**Candida albicans RPL32 Large ribosomal subunit protein eL32**

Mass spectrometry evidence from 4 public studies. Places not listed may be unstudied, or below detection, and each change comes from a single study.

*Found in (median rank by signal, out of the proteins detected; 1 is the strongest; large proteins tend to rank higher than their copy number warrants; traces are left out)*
* cultured cells  rank 110 of 3600 (3 studies, 96 to 120)
* bone marrow-derived macrophages (Mus musculus with Candida albicans)  rank 380 of 9300 (1 study)

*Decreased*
* Candida albicans SC5314 cells; Lee medium vs YNB minimal medium: 1.7-fold (n=4)